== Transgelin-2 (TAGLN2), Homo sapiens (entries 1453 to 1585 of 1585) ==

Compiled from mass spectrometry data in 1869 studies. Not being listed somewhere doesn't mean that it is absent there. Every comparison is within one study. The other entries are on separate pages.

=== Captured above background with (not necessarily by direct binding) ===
- TurboID-CFTR WT pull-down vs non-transfected cells, in streptavidin pull-downs of biotinylated proteins from human HEK293 cells: 18-fold (n=4)
- TurboID-SCAPER pull-down vs untagged cells, both with combretastatin A4, in streptavidin pull-downs of biotinylated proteins from human Flp-In T-REx HEK293 cells: 3.4-fold (n=2)
- HA-miniTurboID-DPP9 S730A pull-down vs cells without bait, both with thapsigargin, in streptavidin pull-downs of biotinylated proteins from human HEK293 DPP9 knockout Flp-In T-REx cells: 56-fold (n=2)
- BmTyr with Cu labeling vs untransfected, in human HEK293T cells, nucleus proximity-labeling samples: 7-fold (n=3)
- late endosome/lysosome APEX2 (LAMTOR1) vs cytosolic APEX2 (NES), in streptavidin pull-downs of APEX2-biotinylated proteins from human HEK293T cells: 2-fold (n=3)
- TurboID::SQSTM1 pull-down vs TurboID alone, in streptavidin pull-downs of biotinylated proteins from human HEK-293T cells transduced with lentiviral constructs: 2.4-fold (n=4)
- AKAP2 pull-down vs empty vector pull-down, in Strep-Tactin pull-downs from human HEK293T cells: 2.6-fold (n=3)
- APEX2-lamin A fusion vs free APEX2, in streptavidin pull-downs of biotinylated proteins from live human HEK293T cells expressing APEX2 constructs: 2.1-fold (n=4)
- NUDT5-3xFlag pull-down vs untagged control pull-down, in anti-FLAG pull-downs from human HEK293T cells: 2.4-fold (n=3, technical repeats)
- NUDT5 Y74F-3xFlag pull-down vs untagged control pull-down, in anti-FLAG pull-downs from human HEK293T cells: 2-fold (n=3, technical repeats)
- AXL-BirA-HA pull-down vs BirA-HA alone, both not stimulated, in BioID streptavidin pull-downs from human LN229 glioblastoma cells: 14-fold (n=3)
- AXL-BirA-HA pull-down vs BirA-HA alone, both stimulated with GAS6, in BioID streptavidin pull-downs from human LN229 glioblastoma cells: 3.8-fold (n=3)
- TLR7 probe vs IgG control, in streptavidin pull-downs of cell-surface proximity-labelled human MEL562 melanoma cells: 6.9-fold (n=3)
- BirA-KINDLIN3 vs wild type, both with biotin, in streptavidin pull-downs from human NB4 promyelocytic leukemia cells differentiated with ATRA for 7 days: 3.8-fold (n=3)
- FOXA1-BioID vs GFP-BioID, in streptavidin pull-downs of BioID fusions from human NCI-H660 cells: quantified only in FOXA1 bait (n=3)
- FOXA2-BioID vs GFP-BioID, in streptavidin pull-downs of BioID fusions from human NCI-H660 cells: quantified only in FOXA2 bait (n=3)
- 673A-Ald probe pull-down vs DMSO no-probe control, in streptavidin pull-downs from human cells with doxycycline-induced NRAS Q61R expression after 14 days of senescence induction: 2.7-fold (n=4)
- BirA*-KRasG12V pull-down vs BirA* alone, cells on plastic dishes, in streptavidin pull-downs from a human pancreatic cell line (KP4, Suit-2 or h6c7) expressing BirA* constructs: 4.2-fold (n=3)

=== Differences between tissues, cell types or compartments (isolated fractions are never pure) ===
- primary adipocytes vs stromal vascular fraction, in Homo sapiens: 4.5-fold lower (n=7)
- anion exchange late peak vs protein extract, in guanidine-HCl extracts of thoracic aortic aneurysm tissue from patients: 3.8-fold lower (n=3)
- anion exchange early peak vs protein extract, in guanidine-HCl extracts of thoracic aortic aneurysm tissue from patients: 5.6-fold lower (n=3)
- heparin cation exchange peak vs protein extract, in guanidine-HCl extracts of thoracic aortic aneurysm tissue from patients: 13-fold lower (n=4)
- EV-rich SEC fraction vs bulk protein SEC fraction, in Homo sapiens ascites: 5.6-fold higher (n=12)
- extracellular vesicles vs neat plasma, in Homo sapiens blood plasma: 2.6-fold lower (n=2, technical repeats)
- density fraction 4 (endo-lysosomal-enriched EVs) vs fraction 1 (plasma membrane-enriched EVs), in extracellular vesicles isolated by density gradient from postmortem brain tissue of individuals with Alzheimer's disease: 1.9-fold lower (n=8)
- density fraction 7 (mitochondria-enriched EVs) vs fraction 4 (endo-lysosomal-enriched EVs), in extracellular vesicles isolated by density gradient from postmortem brain tissue of individuals with Alzheimer's disease: 2-fold lower (n=8)
- density fraction 8 vs fraction 1, in extracellular vesicles isolated by density gradient from postmortem brain tissue of individuals with Alzheimer's disease: 3.7-fold lower (n=5)
- milk fat globule membrane fraction vs intact milk fat globules, in washed milk fat globules from human breast milk: 2.7-fold lower (n=12)
- immune-enriched vs tumor-enriched cellular neighborhood, in archival FFPE triple-negative breast cancer tissue, laser-microdissected cellular neighborhoods: 1.6-fold lower (n=4)
- P1 subpopulation vs unfractionated bulk sEVs, in Homo sapiens cardiac progenitor cells extracellular vesicles: 1.6-fold higher (n=4)
- P1 vs P2 subpopulation, in small extracellular vesicles from human cardiac progenitor cell cultures, SEC-separated: 1.6-fold higher (n=4)
- nucleus vs cytosol, resting cells, in Homo sapiens CD4+ T cells: 7.1-fold lower (n=3)
- membrane/organelle fraction vs cytosol, resting cells, in Homo sapiens CD4+ T cells: 4.3-fold lower (n=3)
- CD8+ T cells vs B cells, in Homo sapiens: 2-fold lower (n=4)
- isolated cerebral vessels vs bulk cortical tissue, in cortical brain tissue of healthy adult humans: 1.8-fold higher (n=4)
- cortical plate vs ventricular zone, in microdissected layers of human developing neocortex: 7.6-fold lower (n=4, technical repeats)
- nucleus vs cytoplasm in mock-infected cells, in Homo sapiens cultured cells: 4.3-fold lower (n=4)
- exomeres vs extracellular vesicle pellet, 3D culture, in conditioned medium of human DiFi colorectal cancer cells: quantified only in EV pellet 3D (n=3)
- heavy EVs vs small EVs, in conditioned medium of human DiFi colorectal cancer cells grown in a 3D hollow-fiber bioreactor: 7-fold lower (n=4)
- non-vesicular fraction vs small EVs, in conditioned medium of human DiFi colorectal cancer cells grown in a 3D hollow-fiber bioreactor: quantified only in Small EVs (n=4)
- dorsal subventricular zone vs cerebral cortex, in formalin-fixed paraffin-embedded mid-gestation human fetal brain tissue (14-16 gestational weeks): 3.7-fold higher (n=6)
- embryonic stem cells vs foreskin fibroblasts, in Homo sapiens: 1.8-fold lower (n=3)
- fibroblasts vs embryonic stem cells, in Homo sapiens: 1.6-fold higher (n=3)
- fibroblasts vs iPSCs, in Homo sapiens: 4.8-fold higher (n=3)
- foreskin fibroblasts vs H9 embryonic stem cells, in Homo sapiens: 3-fold higher (n=3)
- foreskin fibroblasts vs HS980 embryonic stem cells, in Homo sapiens: 2.5-fold higher (n=3)
- nuclear vs cytoplasmic fraction, mock-infected, in Homo sapiens foreskin fibroblasts: 11-fold lower (n=3)
- tumor cell regions vs cancer-associated fibroblast regions, in Homo sapiens: 2.1-fold lower (n=3)
- nuclear fraction vs cytoplasmic fraction, in Homo sapiens HEK293F cells: 4.4-fold lower (n=4)
- microsomes vs cell lysate, in human HEK293T cells expressing cleavable epitope-tagged REEP5: 1.5-fold lower (n=3)
- microsomes vs cell lysate, in human HEK293T cells expressing cleavable epitope-tagged SEC61b: 1.7-fold lower (n=3)
- hepatic stellate cells vs hepatocytes, in Homo sapiens: 12-fold higher (n=3)
- HepG2 cells vs PH5CH hepatocytes, in Homo sapiens: 26-fold lower (n=3)
- HLE cells vs PH5CH hepatocytes, in Homo sapiens: 1.9-fold lower (n=3)
- HT-29 cells vs iPSCs, in Homo sapiens: 5.1-fold higher (n=3)
- Huh-7 Lunet hepatoma cells vs HEK293 cells, in Homo sapiens: 1.6-fold lower (n=4)
- HUVECs vs iPSCs, in Homo sapiens: 29-fold higher (n=3)
- hiPS cells vs HEK293 cells, both carrying inducible KRAB-dCas9, in Homo sapiens: 12-fold lower (n=3)
- neurites vs somata, wild-type ZNF804A, in Homo sapiens iPSC-derived cortical neurons: 2.1-fold higher (n=5)
- KURAMOCHI vs OVSAHO cells, in Homo sapiens: 2.4-fold higher (n=6)
- KURAMOCHI vs NIHOVCAR3 cells, in Homo sapiens: 1.6-fold higher (n=6)
- KURAMOCHI vs CAOV3 cells, in Homo sapiens: 2.9-fold higher (n=6)
- CD44-negative GLAST-negative oligodendrocyte-like cells vs CD44-positive GLAST-positive astrocyte-like cells, in sorted cells of the IDH1-mutant astrocytoma-derived line LGG275 after growth factor withdrawal: 1.6-fold lower (n=3)
- liver sinusoidal endothelial cells vs hepatocytes, in Homo sapiens: 8.9-fold higher (n=3)
- MCF-7 vs HEK293 cells, in Homo sapiens: 2.6-fold lower (n=3)
- nucleus vs whole cell input, in human neural stem cells: 2.5-fold lower (n=4)
- nucleus vs cytosol, in human neural stem cells: 2.7-fold lower (n=4)
- hSYN1::dTomato+ neurons vs SOX2::EGFP+ progenitors at day 40, in Homo sapiens: 1.7-fold lower (n=3)
- hSYN1::dTomato+ neurons vs SOX2::EGFP+ progenitors at day 60, in Homo sapiens: 3-fold lower (n=3)
- hSYN1::dTomato+ neurons vs SOX2::EGFP+ progenitors at day 90, in Homo sapiens: 2.2-fold lower (n=3)
- ductal organoids vs exocrine tissue, in Homo sapiens: 3.2-fold higher (n=2)
- stroma vs tumor epithelium, in Homo sapiens: 1.8-fold higher (n=15)
- PC3 vs 22RV1 cells, both vehicle controls in full medium, in Homo sapiens: 1.7-fold lower (n=2)
- red blood cells vs dermal interstitial fluid, in Homo sapiens: 4.4-fold lower (n=5)
- RKO cells vs iPSCs, in Homo sapiens: 1.3-fold lower (n=3)
- small extracellular vesicles vs cell lysate, in human SW480 colorectal cancer cells: 1.7-fold higher (n=3)
- large extracellular vesicles vs cell lysate, in human SW480 colorectal cancer cells: 1.9-fold higher (n=3)
- small extracellular vesicles vs cell lysate, in human SW620 colorectal cancer cells: 2.4-fold higher (n=3)
- large extracellular vesicles vs cell lysate, in human SW620 colorectal cancer cells: 2.7-fold higher (n=3)
- fibroblast-like synoviocytes vs mesenchymal stromal cells, in Homo sapiens: 2.7-fold lower (n=5)
- extruded nanovesicles vs whole cell lysate, in Homo sapiens trophectoderm stem cells: 23-fold lower (n=5)
- extracellular vesicles vs whole cell lysate, in Homo sapiens trophectoderm stem cells: 1.6-fold lower (n=6)

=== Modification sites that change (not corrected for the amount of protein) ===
- K17 acetylation (P37802): HDAC2 knockout with catalytically inactive HDAC2 vs wild type, in human HAP1 cells: 1.9-fold lower (n=3)
- K17 acetylation (P37802): HDAC3 knockout with catalytically inactive HDAC3 vs wild type, in human HAP1 cells: 1.9-fold lower (n=3)
- S11 phosphorylation (P37802): 10% serum (10 min) vs untreated, in human ML-1 cells: 8.7-fold lower (n=4)
- S11 phosphorylation (P37802): USP7 inhibitor (4 h) vs untreated, in human retinal pigment epithelial cells: 1.6-fold higher (n=2)
- S11 phosphorylation (P37802): okadaic acid vs untreated, in human retinal pigment epithelial cells: 2.9-fold higher (n=3)
- S163 phosphorylation (P37802): SARS-CoV-2 infection (24 h) vs mock, in human A549-ACE2 cells: 2.7-fold higher (n=3)
- S163 phosphorylation (P37802): 24 h after ionizing irradiation vs not irradiated, scrambled shRNA, in human ACHN kidney cancer cells with scrambled shRNA: 3.8-fold higher (n=4)
- S163 phosphorylation (P37802): CRP-XL (10 µg/ml, 5 min) vs resting, in washed blood platelets from healthy adult volunteers: 1.3-fold higher (n=5)
- S163 phosphorylation (P37802): osimertinib-resistant AZR3 vs sensitive parental, both treated with 50 nM osimertinib for 1 h, in human H1975 lung adenocarcinoma cells: 2.6-fold higher (n=3)
- S163 phosphorylation (P37802): osimertinib-resistant AZR4 vs sensitive parental, both treated with 50 nM osimertinib for 1 h, in human H1975 lung adenocarcinoma cells: 1.8-fold higher (n=3)
- S163 phosphorylation (P37802): 10% serum (10 min) vs untreated, in human HaCaT cells: 2-fold higher (n=4)
- S163 phosphorylation (P37802): monkeypox virus infection (12 h) vs mock, in human foreskin fibroblast HFF-1 cells: 2.2-fold higher (n=5)
- S163 phosphorylation (P37802): monkeypox virus infection (24 h) vs mock, in human foreskin fibroblast HFF-1 cells: 4.9-fold higher (n=5)
- S163 phosphorylation (P37802): activation for 6 h vs unstimulated, in human Jurkat T cells: 1.5-fold lower (n=3)
- S163 phosphorylation (P37802): activation for 18 h vs unstimulated, in human Jurkat T cells: 5.1-fold lower (n=3)
- S163 phosphorylation (P37802): overnight delay vs direct processing, both snap-frozen, in mononuclear cells from acute myeloid leukemia patient blood, snap-frozen: 7.6-fold higher (n=2)
- S163 phosphorylation (P37802): PIM3 overexpression vs control, in human liver cancer cells: 1.8-fold higher (n=3)
- S163 phosphorylation (P37802): tamoxifen-resistant (TAMR) vs parental, both serum-starved and unstimulated, in human MCF7 breast cancer cells: 23-fold higher (n=3)
- S163 phosphorylation (P37802): MRTX1257 (24 h) vs DMSO, in human MIA PaCa-2 pancreatic cancer cells: 3.4-fold higher (n=4)
- S163 phosphorylation (P37802): lapatinib (24 h) vs DMSO, in human OE19 oesophageal adenocarcinoma cells: 1.7-fold higher (n=3)
- S163 phosphorylation (P37802): okadaic acid vs untreated, in human retinal pigment epithelial cells: 2.5-fold higher (n=3)
- S163 phosphorylation (P37802): DYRK1B-SFB overexpression (doxycycline, 36 h) vs DYRK1B control line, in human RPE1 epithelial cells: 2.3-fold higher (n=2)
- S163 phosphorylation (P37802): 2 µM rosiglitazone vs solvent control, in differentiated human SGBS adipocytes at day 12: 1.6-fold lower (n=4)
- S163 phosphorylation (P37802): differentiated adipocytes (solvent) vs preadipocytes, in differentiated human SGBS adipocytes at day 12 vs human SGBS preadipocytes: 1.6-fold higher (n=4)
- S163 phosphorylation (P37802): LB-100 (4 µM, 12 h) vs untreated, in human SW-480 colorectal adenocarcinoma cells: 2.2-fold higher (n=4)
- S163 phosphorylation (P37802): longdaysin (10 µM, 48 h) vs DMSO, in human U2OS cells: 1.4-fold higher (n=3)
- S163 phosphorylation (P37802): trametinib (1 µM, 2 h) vs DMSO, in human WM239a melanoma cells stably expressing BRAF V600E: 2.9-fold lower (n=4)
- S185 phosphorylation (P37802): CRP-XL (10 µg/ml, 5 min) vs resting, in washed blood platelets from healthy adult volunteers: 1.8-fold higher (n=5)
- S185 phosphorylation (P37802): 10% serum (10 min) vs untreated, in human BT-474 cells: 3.4-fold lower (n=4)
- S185 phosphorylation (P37802): 10% serum (10 min) vs untreated, in human cardiac myocytes (HCM) in culture: 6.5-fold lower (n=4)
- S185 phosphorylation (P37802): 10% serum (10 min) vs untreated, in human DLD-1 cells: 2.9-fold lower (n=4)
- S185 phosphorylation (P37802): ARS-1620 (24 h) vs DMSO, in human MIA PaCa-2 pancreatic cancer cells grown in 3D ultra-low adherence culture: 5.5-fold higher (n=3)
- S185 phosphorylation (P37802): 10% serum (10 min) vs untreated, in human ML-1 cells: 3.2-fold lower (n=4)
- S185 phosphorylation (P37802): DYRK1A(WT)-SFB overexpression vs parental, in human RPE-1 retinal pigment epithelial cells: 1.7-fold lower (n=4)
- S185 phosphorylation (P37802): kinase-dead DYRK1A(K188R)-SFB vs wild-type DYRK1A-SFB overexpression, in human RPE-1 retinal pigment epithelial cells: 1.5-fold higher (n=4)
- T180 phosphorylation (P37802): 10% serum (10 min) vs untreated, in human cardiac myocytes (HCM) in culture: 1.7-fold lower (n=4)
- T180 phosphorylation (P37802): monkeypox virus infection (24 h) vs mock, in human foreskin fibroblast HFF-1 cells: quantified only in MPXV 24 h (n=5)
- T180 phosphorylation (P37802): 10% serum (10 min) vs untreated, in human ML-1 cells: 1.5-fold lower (n=4)
- Y192 phosphorylation (P37802): 30 min anti-IgM stimulation vs unstimulated, both with DMSO solvent, in human BL-2 Burkitt lymphoma cells: 1.4-fold higher (n=2)
- Y192 phosphotyrosine (P37802): CRP-XL (10 µg/ml, 5 min) vs resting, in washed blood platelets from healthy adult volunteers: 1.9-fold higher (n=5)
- Y192 tyrosine phosphorylation (P37802): CSK inhibitor (120 min) vs DMSO, in human DOHH2 B-cell lymphoma cells: 2.8-fold lower (n=3)
- Y192 tyrosine phosphorylation (P37802): CSK inhibitor (120 min) vs DMSO, in human HBL1 B-cell lymphoma cells: 2-fold lower (n=3)
- Y192 tyrosine phosphorylation (P37802): 3-IB-PP1 (15 min) vs DMSO, in human TMD8 B-cell lymphoma cells expressing analog-sensitive CSK-T266G: 1.9-fold higher (n=2)
- Y192 tyrosine phosphorylation (P37802): CSK inhibitor (120 min) vs DMSO, in human TMD8 B-cell lymphoma cells: 2-fold lower (n=3)
- Y8 phosphotyrosine (P37802): CRP-XL (10 µg/ml, 5 min) vs resting, in washed blood platelets from healthy adult volunteers: 2.3-fold higher (n=5)
- Y8 tyrosine phosphorylation (P37802): CSK inhibitor (120 min) vs DMSO, in human DOHH2 B-cell lymphoma cells: 2.3-fold lower (n=3)
- Y8 tyrosine phosphorylation (P37802): CSK inhibitor (15 min) vs DMSO, in human HBL1 B-cell lymphoma cells: 1.6-fold lower (n=3)
- Y8 tyrosine phosphorylation (P37802): CSK inhibitor (120 min) vs DMSO, in human HBL1 B-cell lymphoma cells: 2.9-fold lower (n=3)
- Y8 phosphorylation (P37802): pancreatic tumor vs non-tumor tissue, in human pancreatic tissue: 2.9-fold higher (n=15)
- Y8 tyrosine phosphorylation (P37802): 3-IB-PP1 (120 min) vs DMSO, in human TMD8 B-cell lymphoma cells expressing analog-sensitive CSK-T266G: 1.5-fold lower (n=2)
- Y8 phosphotyrosine (P37802): ETC-159 (56 h) vs vehicle, in orthotopic xenograft tumours of human HPAF-II pancreatic cancer cells in NSG mice: quantified only in ETC-159 56 h (n=5)